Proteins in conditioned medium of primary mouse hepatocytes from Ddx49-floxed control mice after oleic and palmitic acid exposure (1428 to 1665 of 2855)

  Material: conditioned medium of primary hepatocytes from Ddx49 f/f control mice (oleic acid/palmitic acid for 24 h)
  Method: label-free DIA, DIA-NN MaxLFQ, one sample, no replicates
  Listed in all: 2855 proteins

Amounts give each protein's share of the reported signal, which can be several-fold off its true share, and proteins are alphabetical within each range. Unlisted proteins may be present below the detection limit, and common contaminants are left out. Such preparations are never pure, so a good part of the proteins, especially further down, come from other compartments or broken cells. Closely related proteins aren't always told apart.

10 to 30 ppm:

| symbol | name | annotated in |
| --- | --- | --- |
| Abca1 | Phospholipid-transporting ATPase ABCA1 | cell membrane and endosome |
| Acaa1a | 3-ketoacyl-CoA thiolase A, peroxisomal | peroxisome |
| Acad10 | Acyl-CoA dehydrogenase family member 10 |  |
| Acox2 | Peroxisomal acyl-coenzyme A oxidase 2 | peroxisome |
| Acp5 | Tartrate-resistant acid phosphatase type 5 | lysosome |
| Acsl1 | Long-chain-fatty-acid--CoA ligase 1 | mitochondrion and peroxisome |
| Adamts1 | A disintegrin and metalloproteinase with thrombospondin motifs 1 | secreted and extracellular space |
| Adprs | ADP-ribosylhydrolase ARH3 | nucleus and cytoplasm |
| Adrb2 | Beta-2 adrenergic receptor | cell membrane and early endosome |
| Aldh16a1 | Aldehyde dehydrogenase family 16 member A1 |  |
| Aldh3a2 | Aldehyde dehydrogenase family 3 member A2 | membrane and microsome membrane |
| Ampd2 | AMP deaminase 2 |  |
| Anxa2 | Annexin A2 | secreted and extracellular space |
| Anxa5 | Annexin A5 |  |
| Ap3b1 | AP-3 complex subunit beta-1 | cytoplasmic vesicle and clathrin-coated vesicle membrane |
| Armc1 | Armadillo repeat-containing protein 1 | cytoplasm and mitochondrion |
| Arrb2 | Beta-arrestin-2 | cytoplasm and nucleus |
| Aspg | 60 kDa lysophospholipase |  |
| Atp6v1h | V-type proton ATPase subunit H | cytoplasmic vesicle and clathrin-coated vesicle membrane |
| Bbox1 | Gamma-butyrobetaine dioxygenase | cytoplasm |
| Bdh1 | D-beta-hydroxybutyrate dehydrogenase, mitochondrial | mitochondrion |
| Bin1 | Myc box-dependent-interacting protein 1 | nucleus and cytoplasm |
| Blvra | Biliverdin reductase A | cytoplasm and cytosol |
| Bnip1 | Vesicle transport protein SEC20 | endoplasmic reticulum and mitochondrion |
| Capn2 | Calpain-2 catalytic subunit | cytoplasm and cell membrane |
| Capns1 | Calpain small subunit 1 | cytoplasm and cell membrane |
| Carhsp1 | Calcium-regulated heat stable protein 1 | cytoplasm and p-body |
| Casp3 | Caspase-3 | cytoplasm |
| Ccdc124 | Coiled-coil domain-containing protein 124 | cytoplasm and cytoskeleton |
| Ccdc88c | Protein Daple | cytoplasm and cell junction |
| Cd44 | CD44 antigen | cell membrane and cell projection |
| Ceacam1 | Cell adhesion molecule CEACAM1 | cell membrane and lateral cell membrane |
| Cenpv | Centromere protein V | chromosome and centromere |
| Cep83 | Centrosomal protein of 83 kDa | cytoplasm and cytoskeleton |
| Cfap74 | Cilia- and flagella-associated protein 74 | cytoplasm and cytoskeleton |
| Chd7 | Chromodomain-helicase-DNA-binding protein 7 | nucleus |
| Chdh | Choline dehydrogenase, mitochondrial | mitochondrion |
| Chmp4b | Charged multivesicular body protein 4b | cytoplasm and cytosol |
| Clca2 | Calcium-activated chloride channel regulator 2 | cell membrane and basal cell membrane |
| Clic1 | Chloride intracellular channel protein 1 | nucleus and cytoplasm |
| Cnn3 | Calponin-3 |  |
| Cnpy4 | Protein canopy homolog 4 | secreted |
| Cntn1 | Contactin-1 | cell membrane |
| Coa7 | Cytochrome c oxidase assembly factor 7 | mitochondrion |
| Cobll1 | Cordon-bleu protein-like 1 |  |
| Col4a1 | Collagen alpha-1(IV) chain | secreted and extracellular space |
| Col4a3 | Collagen alpha-3(IV) chain | secreted and extracellular space |
| Colgalt1 | Procollagen galactosyltransferase 1 | endoplasmic reticulum |
| Cops2 | COP9 signalosome complex subunit 2 | cytoplasm and nucleus |
| Cops4 | COP9 signalosome complex subunit 4 | cytoplasm and nucleus |
| Cpe | Carboxypeptidase E | cytoplasmic vesicle and secretory vesicle |
| Csde1 | Cold shock domain-containing protein E1 | cytoplasm and stress granule |
| Cxcl1 | Growth-regulated alpha protein | secreted |
| Cyp2a12 | Cytochrome P450 2A12 | endoplasmic reticulum and microsome membrane |
| Cyp2c29 | Cytochrome P450 2C29 | endoplasmic reticulum and microsome membrane |
| Cyp3a11 | Cytochrome P450 3A11 | endoplasmic reticulum and microsome membrane |
| Dazap1 | DAZ-associated protein 1 | cytoplasm and nucleus |
| Dbnl | Drebrin-like protein | cytoplasm and cytoskeleton |
| Ddost | Dolichyl-diphosphooligosaccharide--protein glycosyltransferase 48 kDa subunit | endoplasmic reticulum |
| Ddx39b | Spliceosome RNA helicase Ddx39b | nucleus and cytoplasm |
| Dek | Protein DEK | nucleus |
| Dguok | Deoxyguanosine kinase, mitochondrial | mitochondrion and cytoplasm |
| Dhfr | Dihydrofolate reductase | mitochondrion and cytoplasm |
| Dhodh | Dihydroorotate dehydrogenase (quinone), mitochondrial | mitochondrion |
| Dnajb4 | DnaJ homolog subfamily B member 4 | cytoplasm and cell membrane |
| Dnm2 | Dynamin-2 | cytoplasm and cytoskeleton |
| Dync1li1 | Cytoplasmic dynein 1 light intermediate chain 1 | cytoplasm and chromosome |
| Edf1 | Endothelial differentiation-related factor 1 | cytoplasm and nucleus |
| Eif3e | Eukaryotic translation initiation factor 3 subunit E | cytoplasm and nucleus |
| Eif3k | Eukaryotic translation initiation factor 3 subunit K | nucleus and cytoplasm |
| Eml4 | Echinoderm microtubule-associated protein-like 4 | cytoplasm and cytoskeleton |
| Enam | Enamelin | secreted and extracellular space |
| Epb41 | Protein 4.1 | nucleus and cytoplasm |
| Eps15l1 | Epidermal growth factor receptor substrate 15-like 1 | cell membrane and nucleus |
| Erc1 | ELKS/Rab6-interacting/CAST family member 1 | cytoplasm and cytoskeleton |
| Erh | Enhancer of rudimentary homolog | nucleus |
| F11 | Coagulation factor XI | secreted |
| Fastkd1 | FAST kinase domain-containing protein 1, mitochondrial | mitochondrion |
| Fbxo6 | F-box only protein 6 | cytoplasm |
| Fcgrt | IgG receptor FcRn large subunit p51 | cell membrane and endosome membrane |
| Fhad1 | Forkhead-associated domain-containing protein 1 | cell projection and cilium |
| Focad | Focadhesin | cell junction and focal adhesion |
| Fscn1 | Fascin | cytoplasm and cytosol |
| Galk1 | Galactokinase |  |
| Galnt2 | Polypeptide N-acetylgalactosaminyltransferase 2 | Golgi and secreted |
| Gas2 | Growth arrest-specific protein 2 | cytoplasm and cytoskeleton |
| Gba1 | Lysosomal acid glucosylceramidase | lysosome |
| Ggct | Gamma-glutamylcyclotransferase |  |
| Gltpd2 | Glycolipid transfer protein domain-containing protein 2 |  |
| Gnpnat1 | Glucosamine 6-phosphate N-acetyltransferase | Golgi and endosome membrane |
| Gorasp2 | Golgi reassembly-stacking protein 2 | Golgi and endoplasmic reticulum |
| Gstm5 | Glutathione S-transferase Mu 5 | cytoplasm |
| Hdac2 | Histone deacetylase 2 | nucleus and cytoplasm |
| Herc4 | Probable E3 ubiquitin-protein ligase HERC4 | cytoplasm and cytosol |
| Hipk2 | Homeodomain-interacting protein kinase 2 | nucleus and pml body |
| Hmbs | Porphobilinogen deaminase | cytoplasm and cytosol |
| Hmgb2 | High mobility group protein B2 | nucleus and chromosome |
| Hmgb3 | High mobility group protein B3 | nucleus and chromosome |
| Hp1bp3 | Heterochromatin protein 1-binding protein 3 | nucleus and chromosome |
| Hspa1l/Hspa1b/Hspa1a | Heat shock 70 kDa protein 1-like |  |
| Hspb8 | Heat shock protein beta-8 | cytoplasm and nucleus |
| Igfbp3 | Insulin-like growth factor-binding protein 3 | secreted |
| Igfbp7 | Insulin-like growth factor-binding protein 7 | secreted |
| Impdh2 | Inosine-5'-monophosphate dehydrogenase 2 | cytoplasm and nucleus |
| Ipo7 | Importin-7 | cytoplasm and nucleus |
| Ipo9 | Importin-9 | cytoplasm and nucleus |
| Iqgap1 | Ras GTPase-activating-like protein IQGAP1 | cell membrane and nucleus |
| Ist1 | IST1 homolog | cytoplasmic vesicle and cytoplasm |
| Itpa | Inosine triphosphate pyrophosphatase | cytoplasm |
| Kars1 | Lysine--tRNA ligase | cytoplasm and cytosol |
| Kpna3 | Importin subunit alpha-4 | cytoplasm and nucleus |
| Lamtor2 | Ragulator complex protein LAMTOR2 | late endosome membrane and lysosome |
| Lamtor3 | Ragulator complex protein LAMTOR3 | late endosome membrane |
| Lca5l | Lebercilin-like protein |  |
| Lins1 | Protein Lines homolog 1 |  |
| Lman1 | Protein ERGIC-53 | endoplasmic reticulum and Golgi |
| Lrrc47 | Leucine-rich repeat-containing protein 47 |  |
| Lrrfip2 | Leucine-rich repeat flightless-interacting protein 2 |  |
| Lsm8 | U6 snRNA-associated Sm-like protein LSm8 | nucleus |
| Luc7l2 | Putative RNA-binding protein Luc7-like 2 | nucleus and nucleoplasm |
| Med23 | Mediator of RNA polymerase II transcription subunit 23 | nucleus |
| MLV-related | MLV-related proviral Env polyprotein | virion membrane and cell membrane |
| Mmp19 | Matrix metalloproteinase-19 | cell membrane and secreted |
| Mob4 | MOB-like protein phocein | cytoplasm and perinuclear region |
| Mocs3 | Adenylyltransferase and sulfurtransferase MOCS3 | cytoplasm and cytosol |
| Mri1 | Methylthioribose-1-phosphate isomerase | cytoplasm and nucleus |
| Mrpl50 | Large ribosomal subunit protein mL50 | mitochondrion |
| Msl3 | MSL complex subunit 3 | nucleus |
| Mtcl2 | Microtubule cross-linking factor 2 | secreted and cytoplasm |
| Mtpn | Myotrophin | cytoplasm and nucleus |
| Mtres1 | Mitochondrial transcription rescue factor 1 | mitochondrion |
| Mycbp2 | E3 ubiquitin-protein ligase MYCBP2 | nucleus and cell projection |
| Myg1 | MYG1 exonuclease | nucleus and nucleoplasm |
| Myh6 | Myosin-6 | cytoplasm and myofibril |
| Nap1l1 | Nucleosome assembly protein 1-like 1 | nucleus and cytoplasm |
| Nap1l4 | Nucleosome assembly protein 1-like 4 | nucleus and cytoplasm |
| Ncam1 | Neural cell adhesion molecule 1 | cell membrane |
| Ndufb10 | NADH dehydrogenase [ubiquinone] 1 beta subcomplex subunit 10 | mitochondrion |
| Ndufs3 | NADH dehydrogenase [ubiquinone] iron-sulfur protein 3, mitochondrial | mitochondrion |
| Nedd4 | E3 ubiquitin-protein ligase NEDD4 | cytoplasm and nucleus |
| Neo1 | Neogenin | cell membrane |
| Nhlrc3 | NHL repeat-containing protein 3 |  |
| Nhp2 | H/ACA ribonucleoprotein complex subunit 2 | nucleus and nucleolus |
| Nme3 | Nucleoside diphosphate kinase 3 | mitochondrion and cytoplasm |
| Nono | Non-POU domain-containing octamer-binding protein | nucleus and nucleolus |
| Nop58 | Nucleolar protein 58 | nucleus and nucleolus |
| Nrdc | Nardilysin | mitochondrion and cell projection |
| Nudt5 | ADP-sugar pyrophosphatase | nucleus |
| Nup214 | Nuclear pore complex protein Nup214 | nucleus and nuclear pore complex |
| Nup93 | Nuclear pore complex protein Nup93 | nucleus and nuclear pore complex |
| Obp1a | Odorant-binding protein 1a | secreted |
| Ola1 | Obg-like ATPase 1 | cytoplasm and nucleus |
| Oxsr1 | Serine/threonine-protein kinase OSR1 | cytoplasm |
| Pacsin3 | Protein kinase C and casein kinase II substrate protein 3 | cytoplasm and cell membrane |
| Pafah1b2 | Platelet-activating factor acetylhydrolase IB subunit alpha2 | cytoplasm |
| Pcmt1 | Protein-L-isoaspartate(D-aspartate) O-methyltransferase | cytoplasm and cytosol |
| Pcna | Proliferating cell nuclear antigen | nucleus |
| Pctp | Phosphatidylcholine transfer protein | cytoplasm |
| Pdcd6ip | Programmed cell death 6-interacting protein | cytoplasm and cytosol |
| Pde10a | cAMP and cAMP-inhibited cGMP 3',5'-cyclic phosphodiesterase 10A | cytoplasm and cytosol |
| Pef1 | Peflin | cytoplasm and endoplasmic reticulum |
| Pfdn5 | Prefoldin subunit 5 | nucleus |
| Pgm2 | Phosphopentomutase | cytoplasm and cytosol |
| Phgdh | D-3-phosphoglycerate dehydrogenase |  |
| Pipox | Peroxisomal sarcosine oxidase | peroxisome |
| Pir | Pirin | nucleus and cytoplasm |
| Pitpnb | Phosphatidylinositol transfer protein beta isoform | Golgi and endoplasmic reticulum |
| Pltp | Phospholipid transfer protein | secreted and nucleus |
| Ppie | Peptidyl-prolyl cis-trans isomerase E | nucleus |
| Ppil1 | Peptidyl-prolyl cis-trans isomerase-like 1 | nucleus |
| Ppm1b | Protein phosphatase 1B | cytoplasm and cytosol |
| Prcp | Lysosomal Pro-X carboxypeptidase | lysosome |
| Prorsd1 | Prolyl-tRNA synthetase associated domain-containing protein 1 |  |
| Prpf6 | Pre-mRNA-processing factor 6 | nucleus and nucleoplasm |
| Prpf8 | Pre-mRNA-processing-splicing factor 8 | nucleus |
| Psmd14 | 26S proteasome non-ATPase regulatory subunit 14 |  |
| Psmd5 | 26S proteasome non-ATPase regulatory subunit 5 |  |
| Ptgr2 | Prostaglandin reductase 2 | cytoplasm |
| Rab18 | Ras-related protein Rab-18 | endoplasmic reticulum and Golgi |
| Rab1a/Rab1b | Ras-related protein Rab-1A | Golgi and endoplasmic reticulum |
| Rad21 | Double-strand-break repair protein rad21 homolog | nucleus and chromosome |
| Rai14 | Ankycorbin | cytoplasm and cytoskeleton |
| Rap1a/Rap1b | Ras-related protein Rap-1A | cell membrane and cell junction |
| Rars1 | Arginine--tRNA ligase, cytoplasmic | cytoplasm and cytosol |
| Rbbp6 | E3 ubiquitin-protein ligase RBBP6 | nucleus and nucleolus |
| Rbbp9 | Serine hydrolase RBBP9 |  |
| Rbpms | RNA-binding protein with multiple splicing | nucleus and cytoplasm |
| Rev3l | DNA polymerase zeta catalytic subunit | nucleus |
| Rpe | Ribulose-phosphate 3-epimerase |  |
| Rpl21 | Large ribosomal subunit protein eL21 | cytoplasm and cytosol |
| Rpl26 | Large ribosomal subunit protein uL24 | cytoplasm |
| Rpl32 | Large ribosomal subunit protein eL32 | cytoplasm |
| Sbds | Ribosome maturation protein SBDS | cytoplasm and nucleus |
| Sec22b | Vesicle-trafficking protein SEC22b | endoplasmic reticulum and Golgi |
| Sec63 | Translocation protein SEC63 homolog | endoplasmic reticulum |
| Septin11 | Septin-11 | cytoplasm and cytoskeleton |
| Septin7 | Septin-7 | cytoplasm and chromosome |
| Septin9 | Septin-9 | cytoplasm and cytoskeleton |
| Sf3a3 | Splicing factor 3A subunit 3 | nucleus |
| Sf3b4 | Splicing factor 3B subunit 4 | nucleus |
| Slc25a3 | Solute carrier family 25 member 3 | mitochondrion |
| Smarcc2 | SWI/SNF complex subunit SMARCC2 | nucleus |
| Smpd1 | Sphingomyelin phosphodiesterase | lysosome and lipid droplet |
| Snrpf | Small nuclear ribonucleoprotein F | cytoplasm and cytosol |
| Snx2 | Sorting nexin-2 | early endosome membrane and cell projection |
| Spin1 | Spindlin-1 | nucleus and cytoplasm |
| Spon2 | Spondin-2 | secreted and extracellular space |
| Srm | Spermidine synthase |  |
| Srsf3 | Serine/arginine-rich splicing factor 3 | nucleus and cytoplasm |
| Srsf4 | Serine/arginine-rich splicing factor 4 | nucleus |
| Srxn1 | Sulfiredoxin-1 | cytoplasm |
| Ssb | Lupus La protein homolog | nucleus |
| Ssrp1 | FACT complex subunit SSRP1 | nucleus and chromosome |
| Strbp/Ilf3 | Spermatid perinuclear RNA-binding protein | cytoplasm and cytoskeleton |
| Suclg1 | Succinate--CoA ligase [ADP/GDP-forming] subunit alpha, mitochondrial | mitochondrion |
| Sugt1 | Protein SGT1 homolog | cytoplasm and nucleus |
| Sult1a1 | Sulfotransferase 1A1 | cytoplasm |
| Tdo2 | Tryptophan 2,3-dioxygenase |  |
| Thbs4 | Thrombospondin-4 | endoplasmic reticulum and sarcoplasmic reticulum |
| Thop1 | Thimet oligopeptidase | cytoplasm |
| Thrsp | Thyroid hormone-inducible hepatic protein | nucleus and cytoplasm |
| Thumpd1 | THUMP domain-containing protein 1 |  |
| Timm10b | Mitochondrial import inner membrane translocase subunit Tim10 B | mitochondrion |
| Tmed10 | Transmembrane emp24 domain-containing protein 10 | endoplasmic reticulum and Golgi |
| Tmed5 | Transmembrane emp24 domain-containing protein 5 | endoplasmic reticulum and Golgi |
| Tmx2 | Thioredoxin-related transmembrane protein 2 | endoplasmic reticulum and mitochondrion |
| Tnks1bp1 | 182 kDa tankyrase-1-binding protein | nucleus and cytoplasm |
| Tomm22 | Mitochondrial import receptor subunit TOM22 homolog | mitochondrion |
| Trpc7 | Short transient receptor potential channel 7 | cell membrane and nucleus |
| Tubb2a | Tubulin beta-2A chain | cytoplasm and cytoskeleton |
| Ube2z | Ubiquitin-conjugating enzyme E2 Z | cytoplasm and nucleus |
| Ubqln1 | Ubiquilin-1 | nucleus and cytoplasm |
| Ubr4 | E3 ubiquitin-protein ligase UBR4 | cytoplasm and cytoskeleton |
| Unc5c | Netrin receptor UNC5C | cell membrane and cell surface |
| Vps26b | Vacuolar protein sorting-associated protein 26B | cytoplasm and membrane |
| Vti1b | Vesicle transport through interaction with t-SNAREs homolog 1B | early endosome membrane and late endosome membrane |
| Wbp2 | WW domain-binding protein 2 | cytoplasm and nucleus |
| Xpnpep1 | Xaa-Pro aminopeptidase 1 | cytoplasm and cytosol |